Title: ddx3xa (RNA helicase), Danio rerio

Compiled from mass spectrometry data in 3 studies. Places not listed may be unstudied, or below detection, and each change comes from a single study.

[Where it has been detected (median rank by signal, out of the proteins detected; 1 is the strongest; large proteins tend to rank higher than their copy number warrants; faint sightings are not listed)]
* PAC2 cells — #260 of 6400 (1 study)
* embryo — #640 of 1500 (1 study)
* sperm — #2000 of 4700 (1 study)

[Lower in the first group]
* zebrafish PAC2 embryonic cell line cultured cells | day 28 (late stationary phase) vs day 4 (early exponential phase) | 1.7-fold (n=3)
* zebrafish PAC2 embryonic cell line cultured cells | day 18 (early stationary phase) vs day 7 (mid-exponential phase) | 1.5-fold (n=3)